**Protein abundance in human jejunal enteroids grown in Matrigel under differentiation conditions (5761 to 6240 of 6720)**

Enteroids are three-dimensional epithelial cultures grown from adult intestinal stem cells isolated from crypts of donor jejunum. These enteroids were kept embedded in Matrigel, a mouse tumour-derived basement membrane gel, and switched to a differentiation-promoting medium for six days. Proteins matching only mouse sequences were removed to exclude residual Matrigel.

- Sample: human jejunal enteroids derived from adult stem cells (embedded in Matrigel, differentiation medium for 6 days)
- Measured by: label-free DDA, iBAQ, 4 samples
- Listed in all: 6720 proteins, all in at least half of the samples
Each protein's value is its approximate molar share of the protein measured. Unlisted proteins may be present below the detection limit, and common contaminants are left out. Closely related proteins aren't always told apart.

gene_name	amount (ppm)	found_in
BMP2K	1.7	4/4
OXR1	1.7	4/4
FGFR4	1.7	4/4
ENTPD6	1.7	4/4
SREBF2	1.7	4/4
SAAL1	1.7	4/4
VANGL1	1.7	4/4
MGAT4B	1.7	4/4
EIF4E3	1.6	2/4
HAUS6	1.6	4/4
OTUD4	1.6	4/4
GGT5	1.6	3/4
Yeats4	1.6	4/4
GFM2	1.6	4/4
PDE5A	1.6	4/4
RBMXL1	1.6	3/4
P2RX4	1.6	4/4
RSBN1	1.6	4/4
FMO5	1.6	4/4
TCP11L1	1.6	4/4
MTMR2	1.6	4/4
ZMYM3	1.6	4/4
INTS8	1.6	4/4
WDR24	1.6	4/4
ECT2	1.6	4/4
MAP7D1	1.6	4/4
NBN	1.6	4/4
BCAR1	1.6	4/4
MCM3AP	1.6	4/4
MAP3K2	1.6	4/4
ATM	1.6	4/4
TBK1	1.6	4/4
TRMT61B	1.6	4/4
SUDS3	1.6	4/4
INTS4	1.6	4/4
TRAF5	1.6	4/4
Prkab2	1.6	3/4
PLXNA2	1.6	3/4
TRUB2	1.6	3/4
GRK6	1.6	4/4
Panx1	1.6	4/4
RSF1	1.6	4/4
TTC4	1.6	4/4
SLC25A16	1.6	4/4
SOS1	1.6	4/4
MOSPD2	1.6	4/4
BTN2A1	1.6	3/4
SMG1	1.6	4/4
AFMID	1.6	2/4
BTBD2	1.6	4/4
ATP8A1	1.6	4/4
KIFBP	1.6	4/4
CHD2	1.6	4/4
HIRIP3	1.6	4/4
Ppp3cc	1.6	3/4
PREPL	1.6	4/4
STK38	1.5	4/4
INTS3	1.5	4/4
AKAP9	1.5	4/4
MTUS1	1.5	4/4
SRPK2	1.5	4/4
TENT4B	1.5	4/4
HEATR5A	1.5	4/4
HMGA2	1.5	4/4
MIGA2	1.5	4/4
NOTCH1	1.5	4/4
APOB	1.5	4/4
MCUR1	1.5	4/4
PIGN	1.5	4/4
SPTY2D1	1.5	4/4
ALAS1	1.5	4/4
ATP11B	1.5	4/4
ORC2	1.5	4/4
CDC27	1.5	4/4
NAALADL1	1.5	3/4
CCDC85C	1.5	4/4
LCK	1.5	4/4
STAG1	1.5	4/4
DNM1	1.5	4/4
PAK1IP1	1.5	4/4
PRAG1	1.5	4/4
ALG13	1.5	4/4
NSMCE1	1.5	4/4
SUGP2	1.5	4/4
DAPK2	1.5	4/4
RGL2	1.5	4/4
ALS2CL	1.5	4/4
DCAF5	1.5	4/4
DCBLD2	1.5	4/4
USP43	1.5	4/4
STING1	1.5	2/4
ATAT1	1.5	4/4
CDC123	1.5	3/4
CTTNBP2NL	1.5	4/4
PPFIBP1	1.5	4/4
HVCN1	1.5	4/4
EPB41	1.5	4/4
STAT5B	1.4	4/4
POLRMT	1.4	4/4
STX17	1.4	4/4
WDR89	1.4	4/4
LUC7L	1.4	4/4
TCF25	1.4	4/4
CCND1	1.4	3/4
CYP2J2	1.4	4/4
CAB39L	1.4	4/4
SPAG1	1.4	4/4
SH3YL1	1.4	4/4
FLVCR1	1.4	4/4
REPIN1	1.4	4/4
REPS1	1.4	4/4
PHF14	1.4	4/4
INAVA	1.4	4/4
BORCS7	1.4	2/4
KLF16	1.4	4/4
SMIM12	1.4	3/4
POLE2	1.4	4/4
ZGPAT	1.4	3/4
ANAPC4	1.4	4/4
HS3ST1	1.4	2/4
PHYKPL	1.4	4/4
RNF121	1.4	2/4
RXRA	1.4	4/4
PECR	1.4	4/4
CUL9	1.4	4/4
DNAJA4	1.4	4/4
HIP1	1.4	4/4
ITGA7	1.4	4/4
MAGED1	1.4	4/4
CLK1/CLK4	1.4	4/4
PTEN	1.4	4/4
PLPP1	1.4	2/4
MTHFD2	1.3	4/4
IFIT5	1.3	4/4
AGT	1.3	2/4
SLC39A10	1.3	4/4
MTG1	1.3	3/4
Atn1	1.3	3/4
BCL2L14	1.3	3/4
KNTC1	1.3	4/4
PLEKHO2	1.3	3/4
BCL9L	1.3	4/4
NGRN	1.3	4/4
EOGT	1.3	4/4
MACO1	1.3	3/4
C2CD5	1.3	4/4
TMEM209	1.3	4/4
SMOC2	1.3	4/4
DHTKD1	1.3	4/4
SEPTIN6	1.3	3/4
ZNF512	1.3	4/4
SP100	1.3	4/4
DUSP12	1.3	3/4
PLXNB1	1.3	4/4
MRTFB	1.3	3/4
LIPH	1.3	4/4
RIN2	1.3	4/4
CACTIN	1.3	4/4
ABCB1	1.3	4/4
CDK16	1.3	3/4
CTDSPL2	1.3	4/4
RREB1	1.3	4/4
FNDC3B	1.3	4/4
FBXL18	1.3	4/4
MAP2K7	1.3	4/4
RBM6	1.3	4/4
MMP1	1.3	3/4
Fam120c	1.3	4/4
RABEP1	1.3	4/4
BICDL2	1.3	2/4
DMAP1	1.3	4/4
SLC25A35	1.3	3/4
PRR5	1.3	4/4
CTNNAL1	1.3	4/4
KNOP1	1.3	4/4
CTR9	1.3	4/4
SDAD1	1.3	4/4
SOCS6	1.3	4/4
ZCCHC9	1.3	2/4
VMA22	1.3	4/4
STK25	1.3	4/4
CDAN1	1.3	4/4
PGCKA1	1.3	3/4
MIER1	1.3	4/4
C7orf25	1.3	4/4
TRAPPC8	1.3	4/4
CLCN5	1.3	3/4
FLRT3	1.3	4/4
SELENOM	1.3	2/4
UBASH3B	1.3	4/4
PTPN2	1.3	3/4
Tnrc6c	1.3	4/4
NVL	1.3	4/4
TOE1	1.3	4/4
PRKCE	1.3	4/4
MTF2	1.3	4/4
SLC25A25	1.3	4/4
KIF3A	1.3	4/4
HSD3B7	1.3	2/4
MAPRE2	1.3	4/4
RUNDC1	1.3	3/4
MYZAP	1.2	4/4
SMAD1	1.2	4/4
SYNJ2	1.2	4/4
GBA3	1.2	4/4
Bcas2	1.2	4/4
CMTR1	1.2	4/4
EXOG	1.2	3/4
POLR1E	1.2	4/4
GRAMD1A	1.2	4/4
FOXP1	1.2	4/4
KIFAP3	1.2	4/4
FBXO44	1.2	3/4
PGM2L1	1.2	4/4
Rsrc1	1.2	3/4
ZFYVE16	1.2	4/4
PARP9	1.2	4/4
ATP13A3	1.2	4/4
THOC5	1.2	4/4
Wwp1	1.2	4/4
VPS13D	1.2	4/4
C2orf69	1.2	3/4
SLC35D1	1.2	4/4
RDX	1.2	4/4
AFAP1	1.2	4/4
ATRIP	1.2	4/4
FBXO21	1.2	4/4
SIDT2	1.2	3/4
MAU2	1.2	4/4
LENG8	1.2	4/4
ATP2A3	1.2	4/4
IMPDH1	1.2	4/4
GGA3	1.2	4/4
KDM4B	1.2	4/4
ENC1	1.2	3/4
TGFBRAP1	1.2	4/4
EHF	1.2	4/4
KCNQ1	1.2	4/4
THADA	1.2	4/4
BECN1	1.2	4/4
FARP1	1.2	4/4
RBM33	1.2	4/4
WDR45	1.2	4/4
MAP4K4	1.2	4/4
RPGRIP1	1.2	2/4
PHF3	1.2	4/4
SEC16B	1.2	3/4
SCAF1	1.2	4/4
TSC1	1.2	4/4
SLC3A1	1.2	4/4
CHAF1A	1.2	3/4
CRBN	1.2	4/4
CRACD	1.2	4/4
CDR2L	1.2	4/4
GPATCH8	1.2	4/4
VCAN	1.2	4/4
St7	1.2	4/4
NSRP1	1.2	4/4
GOLGA1	1.2	4/4
SOX9	1.1	4/4
SLC35A1	1.1	4/4
WDR55	1.1	4/4
TASOR	1.1	4/4
DDX24	1.1	4/4
TGFBR2	1.1	4/4
PAXBP1	1.1	4/4
BRAP	1.1	4/4
ZYG11B	1.1	4/4
STK17B	1.1	4/4
C18orf32	1.1	3/4
PPP1R3D	1.1	4/4
URGCP	1.1	4/4
CEP55	1.1	3/4
USP22	1.1	4/4
ERAL1	1.1	4/4
ITPR1	1.1	4/4
ATP11A	1.1	4/4
SH3RF1	1.1	4/4
KDELR3	1.1	2/4
PBX2	1.1	4/4
WDSUB1	1.1	4/4
RNF214	1.1	4/4
HIRA	1.1	4/4
ZNF687	1.1	4/4
PTPRE	1.1	4/4
REL	1.1	4/4
PADI1	1.1	4/4
TMEM62	1.1	4/4
Exoc6b	1.1	4/4
ERCC5	1.1	4/4
ARR3	1.1	4/4
RASA2	1.1	3/4
GIT2	1.1	4/4
ZNF830	1.1	4/4
WLS	1.1	4/4
WIPF3	1.1	4/4
PPARG	1.1	3/4
ARHGAP5	1.1	4/4
MORC2	1.1	4/4
PHLDB1	1.1	4/4
CDK12	1.1	4/4
MAP4K5	1.1	2/4
ERC1	1.1	4/4
TNIP2	1.1	4/4
COBLL1	1.1	4/4
Pnma1	1.1	4/4
NRP2	1	3/4
MCAM	1	3/4
LDHD	1	4/4
ARHGEF18	1	4/4
Sin3b	1	4/4
FRMD5	1	4/4
PHRF1	1	4/4
HELLS	1	4/4
NEPRO	1	4/4
BLTP3B	1	3/4
GSE1	1	4/4
CMTR2	1	4/4
MBOAT1	1	4/4
BAZ1A	1	4/4
POLR3E	1	4/4
B3GLCT	1	4/4
ZMYM2	1	4/4
KIF3B	1	4/4
ANLN	1	4/4
CIC	1	4/4
DCP1B	1	3/4
FBXO30	1	2/4
LIN9	1	4/4
SMC5	1	4/4
INPP5F	1	4/4
CNDP1	1	4/4
Tmem143	1	3/4
BCAP29	1	4/4
GK2	1	3/4
SLC4A7	1	4/4
CLCN2	0.99	4/4
LZTS2	0.99	2/4
WDR48	0.99	4/4
DNAAF10	0.99	4/4
PPP1R9B	0.99	4/4
BRD8	0.99	4/4
SSX2IP	0.99	4/4
KATNB1	0.99	4/4
ARHGEF11	0.99	4/4
PI4KB	0.98	4/4
DNMBP	0.98	3/4
TCF7L2	0.98	4/4
BIRC2	0.98	4/4
SHROOM3	0.98	4/4
FHOD1	0.98	4/4
MAEA	0.98	4/4
Ncs1	0.98	4/4
PRPF39	0.98	4/4
ZFYVE27	0.97	4/4
PLBD1	0.97	3/4
SCG2	0.97	4/4
RAP1GAP2	0.97	4/4
UNC13B	0.97	4/4
Slc38a1	0.97	3/4
Vsnl1	0.96	3/4
CEP41	0.96	4/4
MTX3	0.96	3/4
RNF167	0.96	3/4
SPEN	0.95	4/4
TSC2	0.95	4/4
CTU2	0.95	3/4
Tada3	0.95	3/4
PCF11	0.94	4/4
PLAU	0.94	3/4
RIF1	0.94	4/4
CDYL	0.94	4/4
DDX31	0.94	4/4
Pik3ca	0.94	4/4
ABCD4	0.94	4/4
GSDME	0.94	4/4
RFX5	0.94	3/4
MTHFS	0.93	2/4
DHX8	0.93	4/4
RAPGEF6	0.93	4/4
C4A	0.93	4/4
UBTD1/UBTD2	0.93	2/4
SMARCAD1	0.93	4/4
TIMP2	0.93	3/4
Agap2	0.93	4/4
ELOA	0.92	4/4
AKR1C2	0.92	3/4
EP400	0.92	4/4
Map3k7	0.92	4/4
PEX26	0.92	3/4
ELMO2	0.92	4/4
ACSM3	0.92	3/4
ALS2	0.92	4/4
DTNA	0.92	3/4
PRR12	0.92	3/4
GTPBP10	0.92	4/4
Mtmr9	0.92	4/4
NOL8	0.92	4/4
ADGRG1	0.92	3/4
Rc3h1	0.91	4/4
SH2D4A	0.91	4/4
BLOC1S5	0.91	3/4
STEEP1	0.91	2/4
PDSS1	0.91	4/4
RBP4	0.91	2/4
FAM3D	0.9	3/4
NARF	0.9	4/4
RPUSD4	0.9	4/4
SCAP	0.9	4/4
LRATD1	0.9	2/4
RAP1GAP	0.9	4/4
LRRC8E	0.89	4/4
ZNF592	0.89	4/4
IFT74	0.89	3/4
UGCG	0.89	4/4
IL16	0.89	2/4
PALS2	0.89	4/4
AKR1C4	0.89	3/4
RANBP6	0.89	4/4
CNST	0.89	4/4
CLSTN1	0.89	4/4
GBP2	0.89	4/4
TK2	0.88	2/4
ANKRD44	0.88	3/4
YES1	0.88	4/4
PTPRA	0.88	4/4
PNPLA8	0.88	4/4
SDR16C5	0.88	4/4
NID1	0.87	3/4
COBL	0.87	4/4
TNS1	0.87	3/4
GLIPR2	0.87	3/4
ZC3H7B	0.86	4/4
PAG1	0.86	3/4
HOOK3	0.86	4/4
USP28	0.85	4/4
BAG1	0.85	2/4
PHF8	0.85	3/4
YJU2	0.85	4/4
RBBP6	0.84	4/4
NCOA7	0.84	4/4
PSTPIP2	0.84	4/4
GNL2	0.83	4/4
TRIM27	0.83	2/4
Adcy6/Adcy5	0.83	4/4
SMARCA2	0.83	4/4
POLR3B	0.83	4/4
INTS6	0.83	4/4
SIK3	0.82	3/4
Ano1	0.82	3/4
OGFOD1	0.82	4/4
CCDC50	0.82	4/4
SMYD2	0.82	3/4
AHSG	0.82	3/4
IKBKB	0.82	4/4
SORBS2	0.81	3/4
TRRAP	0.81	4/4
PPIP5K2	0.81	4/4
SOAT1	0.81	2/4
CEP170	0.81	4/4
BUD13	0.81	4/4
SLC34A2	0.81	4/4
ARB2A	0.81	3/4
LPIN2	0.8	3/4
ZC3H7A	0.8	4/4
LARP4	0.8	4/4
NHSL1	0.8	3/4
Kat2a	0.79	4/4
MICAL3	0.79	4/4
RIPK4	0.78	4/4
NGLY1	0.78	4/4
APAF1	0.78	4/4
HAUS3	0.78	4/4
SETDB1	0.78	4/4
ANK1	0.78	4/4
ZFYVE1	0.77	4/4
Tubb3	0.77	4/4
EPSTI1	0.77	2/4
SHROOM2	0.77	4/4
NOM1	0.77	4/4